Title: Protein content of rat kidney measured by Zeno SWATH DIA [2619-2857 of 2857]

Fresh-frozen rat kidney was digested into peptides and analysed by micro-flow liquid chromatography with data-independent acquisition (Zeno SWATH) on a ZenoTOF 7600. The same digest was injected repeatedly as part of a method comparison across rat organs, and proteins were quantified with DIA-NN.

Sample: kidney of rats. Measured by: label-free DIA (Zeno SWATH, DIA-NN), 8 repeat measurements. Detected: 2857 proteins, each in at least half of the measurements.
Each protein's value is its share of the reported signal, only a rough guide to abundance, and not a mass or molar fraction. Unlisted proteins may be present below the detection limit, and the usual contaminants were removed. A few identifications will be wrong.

2619. Sf3b4 Splicing factor 3B subunit 4	8.7 ppm
2620. Ppfia3 Liprin-alpha-3	8.7 ppm, found in 5 of 8
2621. Elac2 Zinc phosphodiesterase ELAC protein 2	8.7 ppm
2622. Rnaseh2a Ribonuclease H2 subunit A	8.7 ppm, found in 5 of 8
2623. Mcrip1 Mapk-regulated corepressor-interacting protein 1	8.6 ppm, found in 7 of 8
2624. Pex3 Peroxisomal biogenesis factor 3	8.4 ppm
2625. Hk2 Hexokinase-2	8.4 ppm, found in 6 of 8
2626. Vhl von Hippel-Lindau disease tumor suppressor	8.4 ppm, found in 7 of 8
2627. Dus3l tRNA-dihydrouridine(47) synthase [NAD(P)(+)]-like	8.3 ppm, found in 7 of 8
2628. Aacs Acetoacetyl-CoA synthetase	8.3 ppm
2629. Slc12a5 Solute carrier family 12 member 5	8.3 ppm, found in 7 of 8
2630. Gtpbp1 GTP-binding protein 1	8.3 ppm
2631. Ptprc Receptor-type tyrosine-protein phosphatase C	8.3 ppm
2632. Exosc9 Exosome complex component RRP45	8.3 ppm, found in 7 of 8
2633. Dock9 Dedicator of cytokinesis protein 9	8.2 ppm, found in 5 of 8
2634. Usp4 Ubiquitin carboxyl-terminal hydrolase 4	8.2 ppm
2635. Rab28 Ras-related protein Rab-28	8.2 ppm, found in 6 of 8
2636. Shc1 SHC-transforming protein 1	8.2 ppm, found in 7 of 8
2637. Ptpn1 Tyrosine-protein phosphatase non-receptor type 1	8.2 ppm, found in 5 of 8
2638. Cpsf4 Cleavage and polyadenylation specificity factor subunit 4	8.2 ppm, found in 7 of 8
2639. Azgp1 Zinc-alpha-2-glycoprotein	8.2 ppm
2640. Ttc5 Tetratricopeptide repeat protein 5	8.2 ppm, found in 5 of 8
2641. Cybc1 Cytochrome b-245 chaperone 1	8.1 ppm, found in 7 of 8
2642. Rae1 mRNA export factor	8.1 ppm, found in 7 of 8
2643. Pitpnm1 Membrane-associated phosphatidylinositol transfer protein 1	8.1 ppm
2644. Rgcc Regulator of cell cycle RGCC	8.1 ppm, found in 7 of 8
2645. Actl6b Actin-like protein 6B	8.1 ppm, found in 4 of 8
2646. Ccdc33 Coiled-coil domain-containing protein 33	8.1 ppm, found in 5 of 8
2647. Ppip5k1 Inositol hexakisphosphate and diphosphoinositol-pentakisphosphate kinase 1	8 ppm
2648. Msh2 DNA mismatch repair protein Msh2	8 ppm, found in 5 of 8
2649. Pes1 Pescadillo homolog	8 ppm, found in 5 of 8
2650. Bad Bcl2-associated agonist of cell death	8 ppm, found in 6 of 8
2651. Carm1 Histone-arginine methyltransferase CARM1	8 ppm, found in 7 of 8
2652. Custos Protein CUSTOS	8 ppm, found in 7 of 8
2653. Cavin3 Caveolae-associated protein 3	8 ppm, found in 6 of 8
2654. Zw10 Centromere/kinetochore protein zw10 homolog	8 ppm, found in 7 of 8
2655. L1cam Neural cell adhesion molecule L1	7.9 ppm, found in 6 of 8
2656. Tecpr1 Tectonin beta-propeller repeat-containing protein 1	7.9 ppm, found in 6 of 8
2657. Q6MG12 Uncharacterized protein C6orf136 homolog	7.9 ppm, found in 6 of 8
2658. Mre11 Double-strand break repair protein MRE11	7.9 ppm
2659. Llgl1 Lethal(2) giant larvae protein homolog 1	7.9 ppm
2660. Gtpbp4 GTP-binding protein 4	7.9 ppm
2661. Spryd7 SPRY domain-containing protein 7	7.8 ppm
2662. Swi5 DNA repair protein SWI5 homolog	7.8 ppm
2663. Evl Ena/VASP-like protein	7.8 ppm, found in 5 of 8
2664. Poglut1 Protein O-glucosyltransferase 1	7.8 ppm, found in 6 of 8
2665. Ttc19 Tetratricopeptide repeat protein 19, mitochondrial	7.8 ppm, found in 5 of 8
2666. Smpd2 Sphingomyelin phosphodiesterase 2	7.8 ppm, found in 7 of 8
2667. Ap3m2 AP-3 complex subunit mu-2	7.7 ppm, found in 5 of 8
2668. Sgf29 SAGA-associated factor 29	7.7 ppm, found in 5 of 8
2669. Taf9 Transcription initiation factor TFIID subunit 9	7.7 ppm, found in 7 of 8
2670. Rbm5 RNA-binding protein 5	7.7 ppm, found in 7 of 8
2671. Jpt1 Jupiter microtubule associated homolog 1	7.6 ppm
2672. Jam3 Junctional adhesion molecule C	7.6 ppm, found in 6 of 8
2673. Fbxo30 F-box only protein 30	7.6 ppm, found in 6 of 8
2674. Ripor1 Rho family-interacting cell polarization regulator 1	7.6 ppm
2675. Ubap1 Ubiquitin-associated protein 1	7.6 ppm, found in 5 of 8
2676. Nup58 Nucleoporin p58/p45	7.6 ppm, found in 5 of 8
2677. Ctcf Transcriptional repressor CTCF	7.6 ppm, found in 6 of 8
2678. Wdr45 WD repeat domain phosphoinositide-interacting protein 4	7.6 ppm, found in 6 of 8
2679. Zng1 Zinc-regulated GTPase metalloprotein activator 1	7.6 ppm, found in 6 of 8
2680. Yars2 Tyrosine--tRNA ligase, mitochondrial	7.5 ppm, found in 7 of 8
2681. Esam Endothelial cell-selective adhesion molecule	7.5 ppm
2682. Hsdl1 Inactive hydroxysteroid dehydrogenase-like protein 1	7.4 ppm
2683. Ift22 Intraflagellar transport protein 22 homolog	7.4 ppm, found in 7 of 8
2684. Strbp Spermatid perinuclear RNA-binding protein	7.3 ppm, found in 6 of 8
2685. Cdc26 Anaphase-promoting complex subunit CDC26	7.2 ppm, found in 5 of 8
2686. Ubxn4 UBX domain-containing protein 4	7.1 ppm
2687. Unc119 Protein unc-119 homolog A	7.1 ppm, found in 4 of 8
2688. Fyttd1 UAP56-interacting factor	7.1 ppm, found in 6 of 8
2689. GLTP Glycolipid transfer protein	7.1 ppm
2690. Pon3 Serum paraoxonase/lactonase 3	7 ppm, found in 5 of 8
2691. Cd93 Complement component C1q receptor	7 ppm, found in 7 of 8
2692. Epn2 Epsin-2	7 ppm, found in 7 of 8
2693. Slc4a2 Anion exchange protein 2	7 ppm, found in 7 of 8
2694. Nop16 Nucleolar protein 16	6.9 ppm, found in 5 of 8
2695. Plbd1 Phospholipase B-like 1	6.9 ppm
2696. Cdk12 Cyclin-dependent kinase 12	6.7 ppm, found in 7 of 8
2697. Selenof Selenoprotein F	6.7 ppm, found in 6 of 8
2698. Ubac1 Ubiquitin-associated domain-containing protein 1	6.7 ppm
2699. Tdrd7 Tudor domain-containing protein 7	6.7 ppm, found in 6 of 8
2700. Cd44 CD44 antigen	6.6 ppm, found in 6 of 8
2701. Septin10 Septin-10	6.6 ppm, found in 7 of 8
2702. Emc3 ER membrane protein complex subunit 3	6.6 ppm, found in 6 of 8
2703. Usp19 Ubiquitin carboxyl-terminal hydrolase 19	6.6 ppm
2704. Plcb4 1-phosphatidylinositol 4,5-bisphosphate phosphodiesterase beta-4	6.6 ppm
2705. P3h1 Prolyl 3-hydroxylase 1	6.6 ppm
2706. Tcaim T-cell activation inhibitor, mitochondrial	6.6 ppm, found in 7 of 8
2707. Pip4p1 Type 1 phosphatidylinositol 4,5-bisphosphate 4-phosphatase	6.6 ppm
2708. Ncs1 Neuronal calcium sensor 1	6.5 ppm, found in 6 of 8
2709. Dapk3 Death-associated protein kinase 3	6.5 ppm, found in 5 of 8
2710. Sytl4 Synaptotagmin-like protein 4	6.5 ppm, found in 5 of 8
2711. Rnf40 E3 ubiquitin-protein ligase BRE1B	6.5 ppm, found in 7 of 8
2712. Gtf2f2 General transcription factor IIF subunit 2	6.5 ppm, found in 6 of 8
2713. Nfia Nuclear factor 1 A-type	6.5 ppm, found in 5 of 8
2714. Tmub1 Transmembrane and ubiquitin-like domain-containing protein 1	6.5 ppm, found in 7 of 8
2715. Zc3h14 Zinc finger CCCH domain-containing protein 14	6.4 ppm
2716. Qrsl1 Glutamyl-tRNA(Gln) amidotransferase subunit A, mitochondrial	6.4 ppm
2717. Akap13 A-kinase anchor protein 13	6.3 ppm
2718. Dpcd Protein DPCD	6.3 ppm, found in 6 of 8
2719. Irgm Immunity-related GTPase family M protein	6.3 ppm
2720. Ephb1 Ephrin type-B receptor 1	6.3 ppm, found in 6 of 8
2721. Rnf123 E3 ubiquitin-protein ligase RNF123	6.3 ppm, found in 5 of 8
2722. Pip5k1c Phosphatidylinositol 4-phosphate 5-kinase type-1 gamma	6.2 ppm, found in 7 of 8
2723. Usp46 Ubiquitin carboxyl-terminal hydrolase 46	6.2 ppm, found in 5 of 8
2724. Cnnm2 Metal transporter CNNM2	6.2 ppm, found in 5 of 8
2725. Plcd1 1-phosphatidylinositol 4,5-bisphosphate phosphodiesterase delta-1	6.2 ppm, found in 5 of 8
2726. Pnpla7 Patatin-like phospholipase domain-containing protein 7	6.2 ppm, found in 7 of 8
2727. Kif1b Kinesin-like protein KIF1B	6.1 ppm, found in 4 of 8
2728. Gdpd1 Lysophospholipase D GDPD1	6.1 ppm, found in 5 of 8
2729. Pdk1 [Pyruvate dehydrogenase (acetyl-transferring)] kinase isozyme 1, mitochondrial	6 ppm, found in 5 of 8
2730. Fgfr1op2 FGFR1 oncogene partner 2 homolog	6 ppm, found in 6 of 8
2731. Sipa1l1 Signal-induced proliferation-associated 1-like protein 1	6 ppm, found in 7 of 8
2732. Cdk2 Cyclin-dependent kinase 2	6 ppm, found in 6 of 8
2733. Bspry B box and SPRY domain-containing protein	6 ppm, found in 6 of 8
2734. Rab43 Ras-related protein Rab-43	5.9 ppm, found in 5 of 8
2735. Parg Poly(ADP-ribose) glycohydrolase	5.9 ppm, found in 4 of 8
2736. Bcr Breakpoint cluster region protein	5.9 ppm, found in 6 of 8
2737. Ren1 Renin	5.9 ppm
2738. Aldh1a2 Retinal dehydrogenase 2	5.8 ppm, found in 4 of 8
2739. Taok1 Serine/threonine-protein kinase TAO1	5.8 ppm, found in 7 of 8
2740. Dnah1 Dynein axonemal heavy chain 1	5.7 ppm, found in 4 of 8
2741. Ece1 Endothelin-converting enzyme 1	5.7 ppm, found in 5 of 8
2742. Nif3l1 NIF3-like protein 1	5.6 ppm, found in 5 of 8
2743. Abcc2 ATP-binding cassette sub-family C member 2	5.6 ppm, found in 6 of 8
2744. Mt2 Metallothionein-2	5.5 ppm
2745. Ptgs1 Prostaglandin G/H synthase 1	5.5 ppm, found in 5 of 8
2746. Hopx Homeodomain-only protein	5.5 ppm
2747. Rab3il1 Guanine nucleotide exchange factor for Rab-3A	5.5 ppm
2748. Riox2 Ribosomal oxygenase 2	5.4 ppm, found in 5 of 8
2749. Bod1 Biorientation of chromosomes in cell division protein 1	5.4 ppm, found in 6 of 8
2750. Stn1 CST complex subunit STN1	5.4 ppm, found in 6 of 8
2751. Tsc22d4 TSC22 domain family protein 4	5.4 ppm
2752. Magi3 Membrane-associated guanylate kinase, WW and PDZ domain-containing protein 3	5.4 ppm, found in 5 of 8
2753. Nubp1 Cytosolic Fe-S cluster assembly factor NUBP1	5.3 ppm
2754. Skap2 Src kinase-associated phosphoprotein 2	5.3 ppm, found in 6 of 8
2755. Armt1 Damage-control phosphatase ARMT1	5.2 ppm, found in 5 of 8
2756. Gcc2 GRIP and coiled-coil domain-containing protein 2	5.2 ppm
2757. Rsrc2 Arginine/serine-rich coiled-coil protein 2	5.2 ppm, found in 7 of 8
2758. Zfand2b AN1-type zinc finger protein 2B	5.2 ppm, found in 4 of 8
2759. Zdhhc5 Palmitoyltransferase ZDHHC5	5.1 ppm
2760. Lpl Lipoprotein lipase	5.1 ppm, found in 5 of 8
2761. Pih1d1 PIH1 domain-containing protein 1	5.1 ppm, found in 6 of 8
2762. Rtf2 Replication termination factor 2	5.1 ppm, found in 6 of 8
2763. Pigs GPI-anchor transamidase component PIGS	5.1 ppm, found in 6 of 8
2764. Asap1 Arf-GAP with SH3 domain, ANK repeat and PH domain-containing protein 1	5.1 ppm, found in 6 of 8
2765. Cnot10 CCR4-NOT transcription complex subunit 10	5.1 ppm, found in 6 of 8
2766. Dnajc16 DnaJ homolog subfamily C member 16	5 ppm, found in 5 of 8
2767. Shoc2 Leucine-rich repeat protein SHOC-2	5 ppm, found in 5 of 8
2768. Pag1 Phosphoprotein associated with glycosphingolipid-enriched microdomains 1	5 ppm, found in 6 of 8
2769. Tdrd3 Tudor domain-containing protein 3	5 ppm, found in 6 of 8
2770. Cyld Ubiquitin carboxyl-terminal hydrolase CYLD	5 ppm, found in 6 of 8
2771. Pdgfrb Platelet-derived growth factor receptor beta	5 ppm, found in 5 of 8
2772. Mbl1 Mannose-binding protein A	4.9 ppm, found in 4 of 8
2773. Dhx36 ATP-dependent DNA/RNA helicase DHX36	4.9 ppm, found in 5 of 8
2774. Gatc Glutamyl-tRNA(Gln) amidotransferase subunit C, mitochondrial	4.8 ppm, found in 5 of 8
2775. Cfap418 Cilia- and flagella-associated protein 418	4.8 ppm, found in 4 of 8
2776. Itfg1 T-cell immunomodulatory protein	4.8 ppm, found in 5 of 8
2777. Abr Active breakpoint cluster region-related protein	4.8 ppm, found in 5 of 8
2778. Nf1 Neurofibromin	4.8 ppm, found in 5 of 8
2779. Syt17 Synaptotagmin-17	4.7 ppm, found in 5 of 8
2780. Clcn7 H(+)/Cl(-) exchange transporter 7	4.6 ppm, found in 6 of 8
2781. Dlg2 Disks large homolog 2	4.6 ppm, found in 4 of 8
2782. Slc67a1 Solute carrier family 22 member 18	4.6 ppm, found in 7 of 8
2783. Polr2e DNA-directed RNA polymerases I, II, and III subunit RPABC1	4.5 ppm, found in 7 of 8
2784. Plod1 Procollagen-lysine,2-oxoglutarate 5-dioxygenase 1	4.5 ppm, found in 6 of 8
2785. Sqstm1 Sequestosome-1	4.5 ppm, found in 7 of 8
2786. Igfals Insulin-like growth factor-binding protein complex acid labile subunit	4.4 ppm, found in 6 of 8
2787. Ttc9c Tetratricopeptide repeat protein 9C	4.4 ppm, found in 4 of 8
2788. Cnot9 CCR4-NOT transcription complex subunit 9	4.3 ppm, found in 6 of 8
2789. Tprg1l Tumor protein p63-regulated gene 1-like protein	4.2 ppm, found in 4 of 8
2790. Rxra Retinoic acid receptor RXR-alpha	4.2 ppm, found in 5 of 8
2791. Zfand6 AN1-type zinc finger protein 6	4.1 ppm, found in 6 of 8
2792. Pacc1 Proton-activated chloride channel	4.1 ppm, found in 5 of 8
2793. Rapgef2 Rap guanine nucleotide exchange factor 2	4 ppm, found in 5 of 8
2794. Grk6 G protein-coupled receptor kinase 6	4 ppm, found in 5 of 8
2795. Clec2d11 C-type lectin domain family 2 member D11	4 ppm, found in 4 of 8
2796. Dgka Diacylglycerol kinase alpha	4 ppm, found in 6 of 8
2797. Morf4l1 Mortality factor 4-like protein 1	4 ppm, found in 5 of 8
2798. Slc22a23 Solute carrier family 22 member 23	4 ppm, found in 4 of 8
2799. Q6AY72 UPF0449 protein C19orf25 homolog	3.9 ppm, found in 5 of 8
2800. Camsap2 Calmodulin-regulated spectrin-associated protein 2	3.9 ppm, found in 5 of 8
2801. Magi1 Membrane-associated guanylate kinase, WW and PDZ domain-containing protein 1	3.8 ppm, found in 7 of 8
2802. Sirt1 NAD-dependent protein deacetylase sirtuin-1	3.8 ppm, found in 4 of 8
2803. Nfyc Nuclear transcription factor Y subunit gamma	3.7 ppm, found in 4 of 8
2804. Borcs6 BLOC-1-related complex subunit 6	3.7 ppm, found in 5 of 8
2805. Rabepk Rab9 effector protein with kelch motifs	3.6 ppm, found in 6 of 8
2806. Gmeb2 Glucocorticoid modulatory element-binding protein 2	3.5 ppm, found in 4 of 8
2807. Dlg3 Disks large homolog 3	3.5 ppm, found in 5 of 8
2808. Oxr1 Oxidation resistance protein 1	3.5 ppm, found in 6 of 8
2809. Cd151 CD151 antigen	3.5 ppm, found in 4 of 8
2810. Tmed1 Transmembrane emp24 domain-containing protein 1	3.5 ppm, found in 6 of 8
2811. Cdk9 Cyclin-dependent kinase 9	3.5 ppm, found in 6 of 8
2812. Phaf1 Phagosome assembly factor 1	3.4 ppm, found in 6 of 8
2813. Stk10 Serine/threonine-protein kinase 10	3.4 ppm, found in 5 of 8
2814. Rassf2 Ras association domain-containing protein 2	3.4 ppm, found in 5 of 8
2815. Man1b1 Endoplasmic reticulum mannosyl-oligosaccharide 1,2-alpha-mannosidase	3.3 ppm, found in 5 of 8
2816. Adgrl1 Adhesion G protein-coupled receptor L1	3.3 ppm, found in 4 of 8
2817. Nme7 Nucleoside diphosphate kinase homolog 7	3.1 ppm, found in 4 of 8
2818. Rrs1 Ribosome biogenesis regulatory protein homolog	3.1 ppm, found in 4 of 8
2819. Aptx Aprataxin	3.1 ppm, found in 5 of 8
2820. Klhl22 Kelch-like protein 22	3 ppm, found in 5 of 8
2821. Plod3 Multifunctional procollagen lysine hydroxylase and glycosyltransferase LH3	3 ppm, found in 7 of 8
2822. Ltv1 Protein LTV1 homolog	3 ppm, found in 4 of 8
2823. Ylpm1 YLP motif-containing protein 1	2.9 ppm, found in 5 of 8
2824. Map4k3 Mitogen-activated protein kinase kinase kinase kinase 3	2.9 ppm, found in 6 of 8
2825. Nfyb Nuclear transcription factor Y subunit beta	2.9 ppm, found in 5 of 8
2826. Uimc1 BRCA1-A complex subunit RAP80	2.8 ppm, found in 4 of 8
2827. Dnase2 Deoxyribonuclease-2-alpha	2.7 ppm, found in 5 of 8
2828. Mvk Mevalonate kinase	2.7 ppm, found in 4 of 8
2829. Micu1 Calcium uptake protein 1, mitochondrial	2.7 ppm, found in 7 of 8
2830. Dgkz Diacylglycerol kinase zeta	2.7 ppm, found in 4 of 8
2831. Gkap1 G kinase-anchoring protein 1	2.6 ppm, found in 5 of 8
2832. Dnmt1 DNA (cytosine-5)-methyltransferase 1	2.6 ppm, found in 5 of 8
2833. Smg9 Nonsense-mediated mRNA decay factor SMG9	2.5 ppm, found in 4 of 8
2834. Taok2 Serine/threonine-protein kinase TAO2	2.5 ppm, found in 4 of 8
2835. Mxra8 Matrix remodeling-associated protein 8	2.5 ppm, found in 4 of 8
2836. Gpld1 Phosphatidylinositol-glycan-specific phospholipase D	2.5 ppm, found in 4 of 8
2837. Pfkfb4 6-phosphofructo-2-kinase/fructose-2,6-bisphosphatase 4	2.5 ppm, found in 4 of 8
2838. Marcksl1 MARCKS-related protein	2.5 ppm, found in 7 of 8
2839. Cdc42bpa Serine/threonine-protein kinase MRCK alpha	2.4 ppm, found in 5 of 8
2840. Rab19 Ras-related protein Rab-19	2.4 ppm, found in 4 of 8
2841. Rdh10 Retinol dehydrogenase 10	2.3 ppm, found in 4 of 8
2842. Capn5 Calpain-5	2.3 ppm, found in 4 of 8
2843. Tp53i11 Tumor protein p53-inducible protein 11	2.3 ppm, found in 4 of 8
2844. Hcfc2 Host cell factor 2	2.3 ppm, found in 4 of 8
2845. Ubtd1 Ubiquitin domain-containing protein 1	2.2 ppm, found in 4 of 8
2846. Tap2 Antigen peptide transporter 2	2.1 ppm, found in 4 of 8
2847. Limd2 LIM domain-containing protein 2	2.1 ppm, found in 4 of 8
2848. Cfap300 Cilia- and flagella-associated protein 300	2.1 ppm, found in 4 of 8
2849. Fbxw5 F-box/WD repeat-containing protein 5	2 ppm, found in 4 of 8
2850. Aplp2 Amyloid beta precursor like protein 2	1.9 ppm, found in 4 of 8
2851. Vwf von Willebrand factor	1.8 ppm, found in 4 of 8
2852. Pip4k2b Phosphatidylinositol 5-phosphate 4-kinase type-2 beta	1.7 ppm, found in 4 of 8
2853. Mug2 Murinoglobulin-2	1.7 ppm, found in 4 of 8
2854. Plaat3 Phospholipase A and acyltransferase 3	1.5 ppm, found in 4 of 8
2855. Ankle2 Ankyrin repeat and LEM domain-containing protein 2	1.3 ppm, found in 5 of 8
2856. Spink1l Serine protease inhibitor Kazal-type 1-like	1.3 ppm, found in 5 of 8
2857. Col2a1 Collagen alpha-1(II) chain	1.2 ppm, found in 6 of 8